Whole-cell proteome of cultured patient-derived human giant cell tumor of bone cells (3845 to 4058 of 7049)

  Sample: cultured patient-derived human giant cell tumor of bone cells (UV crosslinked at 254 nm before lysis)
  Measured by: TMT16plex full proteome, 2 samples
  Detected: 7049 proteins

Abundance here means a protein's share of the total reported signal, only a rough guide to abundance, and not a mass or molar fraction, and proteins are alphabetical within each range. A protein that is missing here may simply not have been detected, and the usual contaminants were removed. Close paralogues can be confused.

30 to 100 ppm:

  ABCB6
  ACOT1
  ACP1
  ACP2
  ALG1
  ANAPC10
  ANKRD28
  ANKRD52
  AP1S1
  APTX
  ARL14EP
  ARMCX1
  ATF7IP
  ATG5
  ATG9A
  BCAP29
  BMP2K
  BOLA2
  C1D
  C2orf49
  C8orf82
  CAMKK2
  CARHSP1
  CD59
  CDK17
  CDK5RAP2
  CENPB
  CEP128
  CERS2
  CFAP20
  CHPF
  CHTF18
  CIC
  COPS7A
  COQ8B
  COQ9
  COX15
  CSNK1G3
  CSTF2T
  CWF19L1
  DAPK3
  DCPS
  DDHD1
  DDX11
  DENND10
  DERPC
  DHCR7
  DNAJB4
  DNAJC1
  DOK1
  DPH5
  DUSP23
  DUSP3
  E9PSI1
  EI24
  EML1
  EP300
  EPPK1
  EXD2
  EXOSC4
  FBN1
  FBXO30
  FCHO2
  FCHSD2
  FHIP2A
  FMNL3
  FN3KRP
  FSD1
  FSTL1
  FUT8
  GGA2
  GINS1
  GNG12
  GPC1
  GSK3A
  GUF1
  H6PD
  HACD2
  HAUS1
  HEATR6
  HELLS
  HMGA2
  HSCB
  HSDL1
  IMP3
  INPP5B
  INTS10
  IRGQ
  ISG20
  KANSL3
  KCTD15
  KDM5C
  KIF22
  LDLR
  MALT1
  MAN1A2
  MARK3
  MEAF6
  MEN1
  MPHOSPH8
  MRPS10
  MRPS12
  MRPS24
  MRPS25
  MRPS33
  MTMR1
  MTMR12
  MTRR
  MYD88
  NCBP2
  NDRG3
  NDUFA3
  NDUFAF7
  NDUFB4
  NDUFS8
  NEO1
  NEPRO
  NEU1
  NHSL3
  NIBAN1
  NME2
  NMNAT1
  NOTCH2
  NSRP1
  NUBP1
  NUDT1
  NUP42
  OCIAD2
  OTUD7B
  P0DN76, Splicing factor U2AF 35 kDa subunit-like protein
  PCYT1A
  PDXP
  PHKA1
  PIEZO1
  PIGG
  PINX1
  PKP4
  PLEKHM2
  POFUT2
  POLRMT
  PPP2R5A
  PRPF4B
  PTGR3
  PUM2
  RAB30
  RAC2
  RAF1
  RAP1B
  RBFOX2
  RBIS
  RBX1
  RCOR2
  RPL36A
  RPP40
  RPS4Y1
  RPS6KB1
  RWDD2B
  RWDD4
  SCAF1
  SENP3
  SEPT10
  SEPT8
  SETD2
  SETX
  SLBP
  SLC16A3
  SLC25A17
  SLC25A20
  SLC27A4
  SLC33A1
  SMAD4
  SMYD3
  SNRPD1
  SORBS2
  SPEN
  SSH3
  STIM2
  STK26
  STK38L
  SYAP1
  SYNJ1
  SYTL4
  TAF1C
  TANC2
  TBC1D2
  TBC1D7
  TBL1X
  TDP1
  TGFB1I1
  TJAP1
  TM9SF4
  TMEM131
  TMEM192
  TMEM230
  TMEM9B
  TP53BP2
  TRAM1
  TRIM24
  TTC5
  TYW1
  UBE2V2
  UNC119B
  UNG
  USP3
  VCAN
  VPS13A
  WDR13
  WDR55
  WDR6
  ZC3H4
  ZFP91-CNTF
  ZNF512
  ZNF706
  ZNFX1